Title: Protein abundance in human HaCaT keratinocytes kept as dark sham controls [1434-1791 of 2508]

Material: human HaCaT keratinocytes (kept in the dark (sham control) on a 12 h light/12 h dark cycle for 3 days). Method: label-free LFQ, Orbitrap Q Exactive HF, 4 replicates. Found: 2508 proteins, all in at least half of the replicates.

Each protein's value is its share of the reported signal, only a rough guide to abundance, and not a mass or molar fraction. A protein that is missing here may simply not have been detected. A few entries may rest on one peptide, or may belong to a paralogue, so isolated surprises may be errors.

ZNF326 [Q5BKZ1]: 48 ppm; RBM12 [Q9NTZ6]: 48 ppm; AP1M1 [Q9BXS5]: 48 ppm; NDUFA10 [O95299]: 48 ppm; ALDH16A1 [Q8IZ83]: 48 ppm; F11R [Q9Y624]: 48 ppm; EXOSC8 [Q96B26]: 48 ppm; EXOSC4 [Q9NPD3]: 48 ppm; NUFIP2 [Q7Z417]: 48 ppm; FLOT2 [Q14254]: 48 ppm; ARF5 [P84085]: 48 ppm; VAV2 [P52735]: 48 ppm; NDUFA4 [O00483]: 48 ppm; HIBCH [Q6NVY1]: 48 ppm.
MRPL2 [Q5T653]: 48 ppm; AKR1C3 [P42330]: 48 ppm; ECI2 [O75521]: 47 ppm; RMDN1 [Q96DB5]: 47 ppm; RABEPK [Q7Z6M1]: 47 ppm; THUMPD1 [Q9NXG2]: 47 ppm; CDH13 [P55290]: 47 ppm; KGD4 [P82909]: 47 ppm; TMED2 [Q15363]: 47 ppm; SGTA [O43765]: 47 ppm; CCDC124 [Q96CT7]: 47 ppm; LUC7L3 [O95232]: 46 ppm; LUZP1 [Q86V48]: 46 ppm; H1-5 [P16401]: 46 ppm, detected in 2 of 4.
SMU1 [Q2TAY7]: 46 ppm; RAB1A [P62820]: 46 ppm; PSMF1 [Q92530]: 46 ppm; NUP155 [O75694]: 46 ppm; SON [P18583]: 46 ppm; VWA8 [A3KMH1]: 46 ppm; SHC1 [P29353]: 46 ppm; PRKAR2A [P13861]: 46 ppm; PDCD5 [O14737]: 45 ppm; WBP11 [Q9Y2W2]: 45 ppm; PLRG1 [O43660]: 45 ppm; TOMM34 [Q15785]: 45 ppm; HACD2 [Q6Y1H2]: 45 ppm; NAA10/NAA11 [P41227]: 45 ppm.
SPCS2 [Q15005]: 45 ppm; SPAG9 [O60271]: 45 ppm; CAMK2G/CAMK2B [Q13555]: 45 ppm; ENY2 [Q9NPA8]: 45 ppm; TIMM10 [P62072]: 45 ppm; GEMIN5 [Q8TEQ6]: 45 ppm; RBM15 [Q96T37]: 45 ppm; RPN2 [P04844]: 45 ppm; TBL2 [Q9Y4P3]: 45 ppm; ACADM [P11310]: 45 ppm; CUL3 [Q13618]: 44 ppm; PPP1R18 [Q6NYC8]: 44 ppm; CHCHD6 [Q9BRQ6]: 44 ppm; PGP [A6NDG6]: 44 ppm.
CTPS1 [P17812]: 44 ppm; CD9 [P21926]: 44 ppm, detected in 3 of 4; POLR2E [P19388]: 44 ppm; UBE2D2/UBE2D3 [P62837]: 44 ppm; NUP88 [Q99567]: 44 ppm; TMED9 [Q9BVK6]: 44 ppm; ZNRD2 [O60232]: 44 ppm; SNRPG/SNRPGP15 [P62308]: 44 ppm, detected in 2 of 4; UAP1L1 [Q3KQV9]: 44 ppm; MRPL14 [Q6P1L8]: 44 ppm, detected in 3 of 4; AGPS [O00116]: 43 ppm; TACC2 [O95359]: 43 ppm; NAT10 [Q9H0A0]: 43 ppm; PSMD10 [O75832]: 43 ppm.
NCBP1 [Q09161]: 43 ppm; THYN1 [Q9P016]: 43 ppm; TWF1 [Q12792]: 43 ppm; SNX2 [O60749]: 43 ppm; MRTO4 [Q9UKD2]: 43 ppm; NIP7 [Q9Y221]: 43 ppm; REEP5 [Q00765]: 43 ppm; SEC23IP [Q9Y6Y8]: 43 ppm; GCLM [P48507]: 43 ppm; MRPS9 [P82933]: 43 ppm; ALCAM [Q13740]: 43 ppm; ESYT1 [Q9BSJ8]: 43 ppm; GOPC [Q9HD26]: 43 ppm; FMR1 [R9WQY1]: 43 ppm.
GOLGA2 [Q08379]: 43 ppm; NFS1 [Q9Y697]: 43 ppm; PUS7 [Q96PZ0]: 42 ppm; RCN2 [Q14257]: 42 ppm; RELA [Q04206]: 42 ppm; NAPA [P54920]: 42 ppm; SFXN3 [Q9BWM7]: 42 ppm; PLXNB2 [O15031]: 42 ppm; DDX42 [Q86XP3]: 42 ppm; DFFA [O00273]: 42 ppm; GLG1 [Q92896]: 42 ppm; YARS2 [Q9Y2Z4]: 42 ppm; HP1BP3 [Q5SSJ5]: 41 ppm; DCTN3 [O75935]: 41 ppm.
CISD1 [Q9NZ45]: 41 ppm; SERPINB8 [P50452]: 41 ppm; ATP6V1E1 [P36543]: 41 ppm; ATP1B3 [P54709]: 41 ppm; SNX5 [Q9Y5X3]: 41 ppm; PARN [O95453]: 41 ppm; PPFIA1 [Q13136]: 41 ppm; TIMM8A [O60220]: 41 ppm; ERLIN2 [O94905]: 41 ppm; ARGLU1 [Q9NWB6]: 41 ppm; ACSL1 [P33121]: 41 ppm; LMAN2 [Q12907]: 41 ppm; PGM2 [Q96G03]: 41 ppm; TPD52 [P55327]: 40 ppm.
PYCR3 [Q53H96]: 40 ppm; MVK [Q03426]: 40 ppm; SMARCE1 [Q969G3]: 40 ppm; TECR [Q9NZ01]: 40 ppm; MRPS28 [Q9Y2Q9]: 40 ppm; NUP62 [P37198]: 40 ppm; CPT2 [P23786]: 40 ppm; EIF4E [P06730]: 40 ppm; PCYT2 [Q99447]: 40 ppm; MRPL43 [Q8N983]: 40 ppm; ARHGEF1 [Q92888]: 40 ppm; ILK [Q13418]: 39 ppm; PSPC1 [Q8WXF1]: 39 ppm; CSTF3 [Q12996]: 39 ppm.
PEA15 [Q15121]: 39 ppm; AGR2 [O95994]: 39 ppm; PTPN11 [Q06124]: 39 ppm; PACSIN2 [Q9UNF0]: 39 ppm; SSR4 [P51571]: 39 ppm; NUP35 [Q8NFH5]: 39 ppm; ARHGEF7 [Q14155]: 39 ppm; POFUT1 [Q9H488]: 39 ppm; SMC4 [Q9NTJ3]: 39 ppm; TSSC4 [Q9Y5U2]: 39 ppm; BSG [P35613]: 39 ppm; RBMS1 [P29558]: 39 ppm; TOMM20 [Q15388]: 39 ppm, detected in 3 of 4; CYB5A [P00167]: 39 ppm.
FTH1 [P02794]: 39 ppm; GPS1 [Q13098]: 38 ppm; CIAO1 [O76071]: 38 ppm; NDUFA9 [Q16795]: 38 ppm, detected in 3 of 4; DYNC2H1 [Q8NCM8]: 38 ppm; TBCE [Q15813]: 38 ppm; RANBP3 [Q9H6Z4]: 38 ppm; NDUFA5 [Q16718]: 38 ppm; GOLGA3 [Q08378]: 38 ppm; MYO1E [Q12965]: 38 ppm; NT5C2 [P49902]: 38 ppm; NAE1 [Q13564]: 38 ppm; NOP16 [Q9Y3C1]: 38 ppm; SART3 [Q15020]: 37 ppm.
MRRF [Q96E11]: 37 ppm; DNAJB11 [Q9UBS4]: 37 ppm; CUL2 [Q13617]: 37 ppm; SOD2 [P04179]: 37 ppm, detected in 2 of 4; TRMT6 [Q9UJA5]: 37 ppm; EIF4A2 [Q14240]: 37 ppm; PAIP1 [Q9H074]: 37 ppm; COPS6 [Q7L5N1]: 37 ppm; CPOX [P36551]: 37 ppm; DDX18 [Q9NVP1]: 37 ppm; ACBD3 [Q9H3P7]: 37 ppm; ELP1 [O95163]: 37 ppm; H0Y626 (RING-type E3 ubiquitin transferase): 36 ppm; TIGAR [Q9NQ88]: 36 ppm.
EFL1 [Q7Z2Z2]: 36 ppm; NOSIP [Q9Y314]: 36 ppm; SIN3A [Q96ST3]: 36 ppm; TOMM40 [O96008]: 36 ppm; USP9X/USP9Y [Q93008]: 36 ppm; MRPS18C [Q9Y3D5]: 36 ppm; RPL3L [Q92901]: 36 ppm; RRAGC/RRAGD [Q9HB90]: 36 ppm; BUD31 [P41223]: 36 ppm; BRCC3 [P46736]: 36 ppm; TMED7 [Q9Y3B3]: 36 ppm; SPATS2L [Q9NUQ6]: 36 ppm; CSTB [P04080]: 35 ppm; SMC2 [O95347]: 35 ppm.
GALK2 [Q01415]: 35 ppm; VSNL1 [P62760]: 35 ppm; SSH3 [Q8TE77]: 35 ppm; DHRS4 [Q9BTZ2]: 35 ppm; COPZ1 [P61923]: 35 ppm; RHOG [P84095]: 35 ppm; NFKB2 [Q00653]: 35 ppm; NHLRC2 [Q8NBF2]: 35 ppm; MEAK7 [Q6P9B6]: 35 ppm; PHPT1 [Q9NRX4]: 35 ppm; TST [Q16762]: 35 ppm; C11orf54 [Q9H0W9]: 35 ppm; OVCA2 [Q8WZ82]: 35 ppm; PPP6R3 [Q5H9R7]: 35 ppm.
TGFBI [Q15582]: 35 ppm; MCCC2 [Q9HCC0]: 35 ppm; EMG1 [Q92979]: 35 ppm; MRPL38 [Q96DV4]: 34 ppm; TBL3 [Q12788]: 34 ppm; ARF6 [P62330]: 34 ppm; CSTF1 [Q05048]: 34 ppm; CLPX [O76031]: 34 ppm; LARP4B [Q92615]: 34 ppm; COPS3 [Q9UNS2]: 34 ppm; NUBP1 [P53384]: 34 ppm; DIABLO [Q9NR28]: 34 ppm; P4HA1 [P13674]: 34 ppm; UBL5 [Q9BZL1]: 34 ppm.
IK [Q13123]: 34 ppm; XRCC1 [P18887]: 33 ppm; PTHLH [P12272]: 33 ppm; TTC1 [Q99614]: 33 ppm, detected in 3 of 4; GNL1 [P36915]: 33 ppm; ARHGEF2 [Q92974]: 33 ppm, detected in 3 of 4; PHLDA3 [Q9Y5J5]: 33 ppm; NDUFA7 [O95182]: 33 ppm; SCO1 [O75880]: 33 ppm; UQCRQ [O14949]: 33 ppm; AASDHPPT [Q9NRN7]: 33 ppm; GIT1 [Q9Y2X7]: 33 ppm; GMPR2 [Q9P2T1]: 33 ppm; ABCF3 [Q9NUQ8]: 33 ppm.
PPP1R10 [Q96QC0]: 33 ppm; TIA1 [P31483]: 33 ppm, detected in 3 of 4; ATP5F1D [P30049]: 33 ppm, detected in 2 of 4; MRPL45 [Q9BRJ2]: 32 ppm; SCD [O00767]: 32 ppm; NDUFA6 [P56556]: 32 ppm; NT5DC1 [Q5TFE4]: 32 ppm; PPIL1 [Q9Y3C6]: 32 ppm, detected in 2 of 4; CTNNBL1 [Q8WYA6]: 32 ppm; CCDC86 [Q9H6F5]: 32 ppm; POLR2B [P30876]: 32 ppm; GRB2 [P62993]: 32 ppm; QNG1 [Q5T6V5]: 32 ppm; S100A4 [P26447]: 32 ppm.
CDK5RAP3 [Q96JB5]: 32 ppm; PSMB9 [P28065]: 32 ppm, detected in 2 of 4; COX6C [P09669]: 32 ppm, detected in 2 of 4; POLDIP3 [Q9BY77]: 32 ppm; LMO7 [Q8WWI1]: 32 ppm; BCAS2 [O75934]: 32 ppm; ZC3H4 [Q9UPT8]: 32 ppm; PTCD3 [Q96EY7]: 32 ppm; ADNP [Q9H2P0]: 32 ppm; IMUP [Q9GZP8]: 32 ppm, detected in 3 of 4; SPR [P35270]: 32 ppm; ERC1 [Q8IUD2]: 31 ppm; ABCF2 [Q9UG63]: 31 ppm; ACY1 [Q03154]: 31 ppm.
SDF2 [Q99470]: 31 ppm, detected in 3 of 4; RBM26 [Q5T8P6]: 31 ppm; BAG6 [P46379]: 31 ppm; RRP1 [P56182]: 31 ppm; MACROH2A2 [Q9P0M6]: 31 ppm; IRF2BP2 [Q7Z5L9]: 31 ppm; LSM4 [Q9Y4Z0]: 31 ppm; DCTPP1 [Q9H773]: 31 ppm; CDK11B [P21127]: 31 ppm; TRMT61A [Q96FX7]: 31 ppm; SLC25A22 [Q9H936]: 31 ppm; RBBP9 [O75884]: 31 ppm; IL1RN [P18510]: 31 ppm; WASF2 [Q9Y6W5]: 31 ppm.
PRXL2A [Q9BRX8]: 31 ppm, detected in 2 of 4; SMARCB1 [Q12824]: 31 ppm; KPNA3 [O00505]: 31 ppm; MRPL49 [Q13405]: 31 ppm, detected in 3 of 4; TIMM50 [Q3ZCQ8]: 31 ppm; CTNNA2 [P26232]: 31 ppm, detected in 2 of 4; LETM1 [O95202]: 31 ppm; PPP2R5D [Q14738]: 30 ppm; HINT2 [Q9BX68]: 30 ppm; NUDCD3 [Q8IVD9]: 30 ppm; STK3 [Q13188]: 30 ppm; SGPL1 [O95470]: 30 ppm; TBCD [Q9BTW9]: 30 ppm; DCPS [Q96C86]: 30 ppm, detected in 3 of 4.
LSS [P48449]: 30 ppm; PPFIBP1 [Q86W92]: 30 ppm; HMGN3 [Q15651]: 30 ppm, detected in 2 of 4; SRSF10 [O75494]: 30 ppm, detected in 2 of 4; IGBP1 [P78318]: 30 ppm; STK39 [Q9UEW8]: 30 ppm; EIF2AK2 [P19525]: 30 ppm; PDLIM2 [Q96JY6]: 30 ppm; NHP2 [Q9NX24]: 30 ppm; PRRC2A [P48634]: 30 ppm; CLUH [O75153]: 30 ppm; DRG1 [Q9Y295]: 30 ppm; STIM1 [Q13586]: 30 ppm; BRD4 [O60885]: 30 ppm.
AKAP8 [O43823]: 29 ppm; HOMER3 [Q9NSC5]: 29 ppm, detected in 3 of 4; FAM162A [Q96A26]: 29 ppm; UTP4 [Q969X6]: 29 ppm; WDR43 [Q15061]: 29 ppm; ZRANB2 [O95218]: 29 ppm; NLRP2 [Q9NX02]: 29 ppm; MRPL30 [Q8TCC3]: 29 ppm; SRXN1 [Q9BYN0]: 29 ppm, detected in 2 of 4; PLAA [Q9Y263]: 29 ppm; PPP5C [P53041]: 29 ppm; HDDC2 [Q7Z4H3]: 29 ppm, detected in 2 of 4; AP2A2 [O94973]: 29 ppm; PPIL3 [Q9H2H8]: 29 ppm.
MTREX [P42285]: 29 ppm; TOM1L2 [Q6ZVM7]: 29 ppm; HDGFL2 [Q7Z4V5]: 29 ppm; ARFGAP1 [Q8N6T3]: 29 ppm; DNAJA1 [P31689]: 29 ppm; GATD3 [P0DPI2]: 29 ppm; GNAI2/GNAI1 [P04899]: 29 ppm; DIS3 [Q9Y2L1]: 29 ppm; SART1 [O43290]: 28 ppm; NUP37 [Q8NFH4]: 28 ppm; SPCS3 [P61009]: 28 ppm; EIF2B3 [Q9NR50]: 28 ppm; OSBPL3 [Q9H4L5]: 28 ppm; SNAP29 [O95721]: 28 ppm.
REPS1 [Q96D71]: 28 ppm; RNF40 [O75150]: 28 ppm, detected in 2 of 4; CRKL [P46109]: 28 ppm; LBR [Q14739]: 28 ppm; CWC15 [Q9P013]: 28 ppm, detected in 3 of 4; FECH [P22830]: 28 ppm; CSK [P41240]: 28 ppm; DNAAF5 [Q86Y56]: 28 ppm; RTF2 [Q9BY42]: 28 ppm; PHF6 [Q8IWS0]: 28 ppm; EXOC1 [Q9NV70]: 28 ppm; DHX29 [Q7Z478]: 28 ppm; HAGH [Q16775]: 28 ppm; USP8 [P40818]: 27 ppm.
PTPN1 [P18031]: 27 ppm; MRPL17 [Q9NRX2]: 27 ppm; INF2 [Q27J81]: 27 ppm; MINK1 [Q8N4C8]: 27 ppm; STRN [O43815]: 27 ppm; NOMO1/NOMO3/NOMO2 [Q15155]: 27 ppm; TMX1 [Q9H3N1]: 27 ppm; FN3KRP [Q9HA64]: 27 ppm, detected in 3 of 4; AARS2 [Q5JTZ9]: 27 ppm, detected in 2 of 4; GFM1 [Q96RP9]: 27 ppm; MRTFB [Q9ULH7]: 27 ppm, detected in 2 of 4; RAB3GAP2 [Q9H2M9]: 27 ppm; VPS18 [Q9P253]: 27 ppm, detected in 3 of 4; MRPL47 [Q9HD33]: 27 ppm.
HMBS [P08397]: 27 ppm; STUB1 [Q9UNE7]: 27 ppm, detected in 3 of 4; LSG1 [Q9H089]: 27 ppm; CNBP [P62633]: 27 ppm; WIPF2 [Q8TF74]: 27 ppm; PRCC [Q92733]: 27 ppm; NDUFB10 [O96000]: 27 ppm; SLC1A5 [Q15758]: 27 ppm, detected in 3 of 4.